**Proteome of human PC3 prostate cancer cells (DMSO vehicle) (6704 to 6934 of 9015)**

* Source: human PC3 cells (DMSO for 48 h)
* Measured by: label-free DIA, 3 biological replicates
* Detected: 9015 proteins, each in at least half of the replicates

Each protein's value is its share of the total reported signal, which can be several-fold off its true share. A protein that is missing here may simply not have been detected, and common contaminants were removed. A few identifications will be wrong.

rank	gene	protein	abundance (ppm)	found in
6704	CHURC1	Protein Churchill	7.7	3/3
6705	TBC1D31	TBC1 domain family member 31	7.7	3/3
6706	EPHA1	Ephrin type-A receptor 1	7.7	3/3
6707	MASTL	Serine/threonine-protein kinase greatwall	7.7	3/3
6708	FBXW5	F-box/WD repeat-containing protein 5	7.7	3/3
6709	TFDP1	Transcription factor Dp-1	7.7	3/3
6710	ISCA2	Iron-sulfur cluster assembly 2 homolog, mitochondrial	7.7	3/3
6711	TPK1	Thiamine pyrophosphokinase 1	7.7	3/3
6712	ASS1	Argininosuccinate synthase	7.7	3/3
6713	RNFT1	E3 ubiquitin-protein ligase RNFT1	7.7	3/3
6714	HASPIN	Serine/threonine-protein kinase haspin	7.7	3/3
6715	SNRPF	Small nuclear ribonucleoprotein F	7.7	3/3
6716	PTTG1	Securin	7.7	3/3
6717	CHSY1	Chondroitin sulfate synthase 1	7.7	3/3
6718	MAST3	Microtubule-associated serine/threonine-protein kinase 3	7.7	3/3
6719	MIEF1	Mitochondrial dynamics protein MIEF1	7.7	3/3
6720	CLCN6	H(+)/Cl(-) exchange transporter 6	7.7	3/3
6721	PSME3IP1	PSME3-interacting protein	7.7	3/3
6722	TSKU	Tsukushi	7.6	3/3
6723	TLCD4	TLC domain-containing protein 4	7.6	3/3
6724	IL17RC	Interleukin-17 receptor C	7.6	3/3
6725	CKAP2L	Cytoskeleton-associated protein 2-like	7.6	3/3
6726	FAM210B	Protein FAM210B, mitochondrial	7.6	3/3
6727	SMIM10L1	Small integral membrane protein 10-like protein 1	7.6	3/3
6728	NR2F6	Nuclear receptor subfamily 2 group F member 6	7.6	3/3
6729	SSBP3	Single-stranded DNA-binding protein 3	7.6	3/3
6730	CLU	Clusterin	7.6	3/3
6731	GIGYF1	GRB10-interacting GYF protein 1	7.6	3/3
6732	CSPP1	Centrosome and spindle pole-associated protein 1	7.6	3/3
6733	MGAT5	Alpha-1,6-mannosylglycoprotein 6-beta-N-acetylglucosaminyltransferase A	7.6	3/3
6734	LRIG2	Leucine-rich repeats and immunoglobulin-like domains protein 2	7.6	3/3
6735	APTX	Aprataxin	7.6	3/3
6736	PRPF18	Pre-mRNA-splicing factor 18	7.6	3/3
6737	SETX	Probable helicase senataxin	7.6	3/3
6738	PKP4	Plakophilin-4	7.6	3/3
6739	LTO1	Protein LTO1 homolog	7.6	3/3
6740	ARHGAP21	Rho GTPase-activating protein 21	7.6	3/3
6741	BORCS6	BLOC-1-related complex subunit 6	7.6	3/3
6742	FIZ1	Flt3-interacting zinc finger protein 1	7.6	3/3
6743	ZMAT2	Zinc finger matrin-type protein 2	7.6	3/3
6744	BRPF3	Bromodomain and PHD finger-containing protein 3	7.6	3/3
6745	ARHGAP10	Rho GTPase-activating protein 10	7.6	3/3
6746	NR1H2	Oxysterols receptor LXR-beta	7.6	3/3
6747	ZNF385D	Zinc finger protein 385D	7.6	3/3
6748	KIF13A	Kinesin-like protein KIF13A	7.5	3/3
6749	SRF	Serum response factor	7.5	3/3
6750	LMTK2	Serine/threonine-protein kinase LMTK2	7.5	3/3
6751	ZGRF1	5'-3' DNA helicase ZGRF1	7.5	3/3
6752	NBEA	Neurobeachin	7.5	3/3
6753	ETS2	Protein C-ets-2	7.5	3/3
6754	PTCD2	Pentatricopeptide repeat-containing protein 2, mitochondrial	7.5	3/3
6755	GFER	FAD-linked sulfhydryl oxidase ALR	7.5	3/3
6756	PHLPP1	PH domain leucine-rich repeat-containing protein phosphatase 1	7.5	3/3
6757	AGPAT4	1-acyl-sn-glycerol-3-phosphate acyltransferase delta	7.5	3/3
6758	HMGN4	High mobility group nucleosome-binding domain-containing protein 4	7.5	3/3
6759	FCHO1	F-BAR domain only protein 1	7.5	3/3
6760	RAB3IL1	Guanine nucleotide exchange factor for Rab-3A	7.5	3/3
6761	RBCK1	RanBP-type and C3HC4-type zinc finger-containing protein 1	7.5	3/3
6762	RTN2	Reticulon-2	7.5	3/3
6763	MTIF3	Translation initiation factor IF-3, mitochondrial	7.5	3/3
6764	GPBP1L1	Vasculin-like protein 1	7.5	3/3
6765	KANSL3	KAT8 regulatory NSL complex subunit 3	7.5	3/3
6766	SNAPC1	snRNA-activating protein complex subunit 1	7.5	3/3
6767	SNX13	Sorting nexin-13	7.5	3/3
6768	PTBP2	Polypyrimidine tract-binding protein 2	7.5	3/3
6769	CAMKK1	Calcium/calmodulin-dependent protein kinase kinase 1	7.5	3/3
6770	PPP2R3C	Serine/threonine-protein phosphatase 2A regulatory subunit B'' subunit gamma	7.5	3/3
6771	ZNF362	Zinc finger protein 362	7.4	3/3
6772	ZBTB43	Zinc finger and BTB domain-containing protein 43	7.4	3/3
6773	SH2B1	SH2B adapter protein 1	7.4	3/3
6774	TBC1D8B	TBC1 domain family member 8B	7.4	3/3
6775	TTN	Titin	7.4	3/3
6776	TMCO4	Transmembrane and coiled-coil domain-containing protein 4	7.4	3/3
6777	BRMS1	Breast cancer metastasis-suppressor 1	7.4	3/3
6778	COL4A5	Collagen alpha-5(IV) chain	7.4	3/3
6779	NIPA1	Magnesium transporter NIPA1	7.4	3/3
6780	NUFIP1	FMR1-interacting protein NUFIP1	7.4	3/3
6781	UNC13B	Protein unc-13 homolog B	7.4	3/3
6782	LY75	Lymphocyte antigen 75	7.4	3/3
6783	ELL2	RNA polymerase II elongation factor ELL2	7.4	3/3
6784	CASC3	Protein CASC3	7.4	3/3
6785	RERE	Arginine-glutamic acid dipeptide repeats protein	7.4	3/3
6786	RAP2A	Ras-related protein Rap-2a	7.4	3/3
6787	SINHCAF	SIN3-HDAC complex-associated factor	7.4	3/3
6788	TDG	G/T mismatch-specific thymine DNA glycosylase	7.4	3/3
6789	ZNF724	Zinc finger protein 724	7.4	3/3
6790	DENND2A	DENN domain-containing protein 2A	7.4	3/3
6791	KLF5	Krueppel-like factor 5	7.4	3/3
6792	HERPUD2	Homocysteine-responsive endoplasmic reticulum-resident ubiquitin-like domain member 2 protein	7.3	3/3
6793	ACTR8	Actin-related protein 8	7.3	3/3
6794	TMEM104	Transmembrane protein 104	7.3	3/3
6795	ZNF770	Zinc finger protein 770	7.3	3/3
6796	KCNN4	Intermediate conductance calcium-activated potassium channel protein 4	7.3	3/3
6797	AMOTL1	Angiomotin-like protein 1	7.3	3/3
6798	VPS13B	Intermembrane lipid transfer protein VPS13B	7.3	3/3
6799	ASXL2	Putative Polycomb group protein ASXL2	7.3	3/3
6800	ANKRD13D	Ankyrin repeat domain-containing protein 13D	7.3	3/3
6801	BBS1	BBSome complex member BBS1	7.3	3/3
6802	NEBL	Nebulette	7.3	3/3
6803	ZNF143	Zinc finger protein 143	7.3	3/3
6804	SUCO	SUN domain-containing ossification factor	7.3	3/3
6805	PTPRE	Receptor-type tyrosine-protein phosphatase epsilon	7.3	3/3
6806	ICE2	Little elongation complex subunit 2	7.3	3/3
6807	GRK6	G protein-coupled receptor kinase 6	7.3	3/3
6808	PHACTR2	Phosphatase and actin regulator 2	7.3	3/3
6809	KAT6A	Histone acetyltransferase KAT6A	7.3	3/3
6810	FAM199X	Protein FAM199X	7.3	3/3
6811	PARP12	Protein mono-ADP-ribosyltransferase PARP12	7.3	3/3
6812	HOXA10	Homeobox protein Hox-A10	7.3	3/3
6813	BRSK2	Serine/threonine-protein kinase BRSK2	7.3	3/3
6814	SOS2	Son of sevenless homolog 2	7.3	3/3
6815	UBE2W	Ubiquitin-conjugating enzyme E2 W	7.3	3/3
6816	NDUFB11	NADH dehydrogenase [ubiquinone] 1 beta subcomplex subunit 11, mitochondrial	7.3	3/3
6817	CISD3	CDGSH iron-sulfur domain-containing protein 3, mitochondrial	7.3	3/3
6818	ZCCHC24	Zinc finger CCHC domain-containing protein 24	7.3	3/3
6819	TGFBR2	TGF-beta receptor type-2	7.3	3/3
6820	VTI1A	Vesicle transport through interaction with t-SNAREs homolog 1A	7.2	3/3
6821	AEBP2	Zinc finger protein AEBP2	7.2	3/3
6822	LRCH2	Leucine-rich repeat and calponin homology domain-containing protein 2	7.2	3/3
6823	ARL15	ADP-ribosylation factor-like protein 15	7.2	3/3
6824	GJC1	Gap junction gamma-1 protein	7.2	3/3
6825	CCDC102A	Coiled-coil domain-containing protein 102A	7.2	3/3
6826	MACO1	Macoilin	7.2	3/3
6827	TMEM94	Transmembrane protein 94	7.2	3/3
6828	MAP3K2	Mitogen-activated protein kinase kinase kinase 2	7.2	3/3
6829	GJA1	Gap junction alpha-1 protein	7.2	3/3
6830	MREG	Melanoregulin	7.2	3/3
6831	ACOT1	Acyl-coenzyme A thioesterase 1	7.2	3/3
6832	CARD6	Caspase recruitment domain-containing protein 6	7.2	3/3
6833	STOML1	Stomatin-like protein 1	7.2	3/3
6834	ZNF562	Zinc finger protein 562	7.2	3/3
6835	SESN2	Sestrin-2	7.2	3/3
6836	PLSCR3	Phospholipid scramblase 3	7.2	3/3
6837	COL6A3	Collagen alpha-3(VI) chain	7.2	3/3
6838	RFX3	Transcription factor RFX3	7.2	3/3
6839	USF1	Upstream stimulatory factor 1	7.2	3/3
6840	OTUD5	OTU domain-containing protein 5	7.2	3/3
6841	TANK	TRAF family member-associated NF-kappa-B activator	7.2	3/3
6842	PARP10	Protein mono-ADP-ribosyltransferase PARP10	7.2	3/3
6843	RXYLT1	Ribitol-5-phosphate xylosyltransferase 1	7.2	3/3
6844	STN1	CST complex subunit STN1	7.2	3/3
6845	CYP1B1	Cytochrome P450 1B1	7.2	3/3
6846	TLR2	Toll-like receptor 2	7.2	3/3
6847	DUSP6	Dual specificity protein phosphatase 6	7.2	3/3
6848	BACH1	Transcription regulator protein BACH1	7.2	3/3
6849	WDR73	Integrator complex assembly factor WDR73	7.2	3/3
6850	FHIP2B	FHF complex subunit HOOK-interacting protein 2B	7.1	3/3
6851	TBC1D1	TBC1 domain family member 1	7.1	3/3
6852	GOLGA1	Golgin subfamily A member 1	7.1	3/3
6853	MCRS1	Microspherule protein 1	7.1	3/3
6854	B9D1	B9 domain-containing protein 1	7.1	3/3
6855	RNF13	E3 ubiquitin-protein ligase RNF13	7.1	3/3
6856	LAGE3	EKC/KEOPS complex subunit LAGE3	7.1	3/3
6857	ZBTB14	Zinc finger and BTB domain-containing protein 14	7.1	3/3
6858	PQBP1	Polyglutamine-binding protein 1	7.1	3/3
6859	LRRC45	Leucine-rich repeat-containing protein 45	7.1	3/3
6860	TERF1	Telomeric repeat-binding factor 1	7.1	3/3
6861	GRHL2	Grainyhead-like protein 2 homolog	7.1	3/3
6862	ST7	Suppressor of tumorigenicity 7 protein	7.1	3/3
6863	PCGF6	Polycomb group RING finger protein 6	7.1	3/3
6864	KIFC3	Kinesin-like protein KIFC3	7.1	3/3
6865	PACRGL	PACRG-like protein	7.1	3/3
6866	TRHDE	Thyrotropin-releasing hormone-degrading ectoenzyme	7.1	3/3
6867	HTRA1	Serine protease HTRA1	7.1	3/3
6868	SYNE1	Nesprin-1	7.1	3/3
6869	GORASP1	Golgi reassembly-stacking protein 1	7.1	3/3
6870	JCAD	Junctional cadherin 5-associated protein	7.1	3/3
6871	MYO5B	Unconventional myosin-Vb	7.1	3/3
6872	GPATCH2	G patch domain-containing protein 2	7.1	3/3
6873	HIVEP2	Transcription factor HIVEP2	7.1	3/3
6874	ADRB2	Beta-2 adrenergic receptor	7.1	3/3
6875	SEZ6L2	Seizure 6-like protein 2	7.1	3/3
6876	MFGE8	Lactadherin	7.1	3/3
6877	ATP11A	Phospholipid-transporting ATPase IH	7.1	3/3
6878	BBS5	BBSome complex member BBS5	7	3/3
6879	ACAD11	Acyl-CoA dehydrogenase family member 11	7	3/3
6880	ATP8B2	Phospholipid-transporting ATPase ID	7	3/3
6881	PLSCR1	Phospholipid scramblase 1	7	3/3
6882	DENND4B	DENN domain-containing protein 4B	7	3/3
6883	ID1	DNA-binding protein inhibitor ID-1	7	3/3
6884	PFKFB3	6-phosphofructo-2-kinase/fructose-2,6-bisphosphatase 3	7	3/3
6885	ARVCF	Splicing regulator ARVCF	7	3/3
6886	RGP1	RAB6A-GEF complex partner protein 2	7	3/3
6887	CA13	Carbonic anhydrase 13	7	3/3
6888	MOXD1	DBH-like monooxygenase protein 1	7	3/3
6889	PDCD7	Programmed cell death protein 7	7	3/3
6890	ULK1	Serine/threonine-protein kinase ULK1	7	3/3
6891	MRPL52	Large ribosomal subunit protein mL52	7	3/3
6892	CDCA2	Cell division cycle-associated protein 2	7	3/3
6893	RAVER2	Ribonucleoprotein PTB-binding 2	7	3/3
6894	ITPKC	Inositol-trisphosphate 3-kinase C	7	3/3
6895	NTAQ1	Protein N-terminal glutamine amidohydrolase	7	3/3
6896	HECA	Headcase protein homolog	7	3/3
6897	RTKN2	Rhotekin-2	7	3/3
6898	PET100	Protein PET100 homolog, mitochondrial	7	2/3
6899	NAV1	Neuron navigator 1	6.9	3/3
6900	HACE1	E3 ubiquitin-protein ligase HACE1	6.9	3/3
6901	PALM3	Paralemmin-3	6.9	3/3
6902	C1GALT1	Glycoprotein-N-acetylgalactosamine 3-beta-galactosyltransferase 1	6.9	3/3
6903	NUDT14	Uridine diphosphate glucose pyrophosphatase NUDT14	6.9	3/3
6904	UBOX5	RING finger protein 37	6.9	3/3
6905	DALRD3	DALR anticodon-binding domain-containing protein 3	6.9	3/3
6906	DNA2	DNA replication ATP-dependent helicase/nuclease DNA2	6.9	3/3
6907	DYNC2I1	Cytoplasmic dynein 2 intermediate chain 1	6.9	3/3
6908	BRD9	Bromodomain-containing protein 9	6.9	3/3
6909	CUEDC2	CUE domain-containing protein 2	6.9	3/3
6910	CLDN3	Claudin-3	6.9	3/3
6911	CCDC59	Thyroid transcription factor 1-associated protein 26	6.9	3/3
6912	GDF15	Growth/differentiation factor 15	6.9	3/3
6913	TERF2	Telomeric repeat-binding factor 2	6.9	3/3
6914	MED31	Mediator of RNA polymerase II transcription subunit 31	6.9	3/3
6915	ADAM8	Disintegrin and metalloproteinase domain-containing protein 8	6.9	3/3
6916	SPATA13	Spermatogenesis-associated protein 13	6.9	3/3
6917	SPNS1	Protein spinster homolog 1	6.9	3/3
6918	ZNF708	Zinc finger protein 708	6.9	3/3
6919	ELF2	ETS-related transcription factor Elf-2	6.9	3/3
6920	CA5B	Carbonic anhydrase 5B, mitochondrial	6.9	3/3
6921	TPCN1	Two pore channel protein 1	6.9	3/3
6922	KRIT1	Krev interaction trapped protein 1	6.9	3/3
6923	SEMA4C	Semaphorin-4C	6.8	3/3
6924	GRB7	Growth factor receptor-bound protein 7	6.8	3/3
6925	ANGEL1	Protein angel homolog 1	6.8	3/3
6926	CDK10	Cyclin-dependent kinase 10	6.8	3/3
6927	ZNF768	Zinc finger protein 768	6.8	3/3
6928	GMPR	GMP reductase 1	6.8	3/3
6929	VPS26C	Vacuolar protein sorting-associated protein 26C	6.8	3/3
6930	MAST2	Microtubule-associated serine/threonine-protein kinase 2	6.8	3/3
6931	KMT2D	Histone-lysine N-methyltransferase 2D	6.8	3/3
6932	MYO9A	Unconventional myosin-IXa	6.8	3/3
6933	MIGA2	Mitoguardin 2	6.8	3/3
6934	PHF19	PHD finger protein 19	6.8	3/3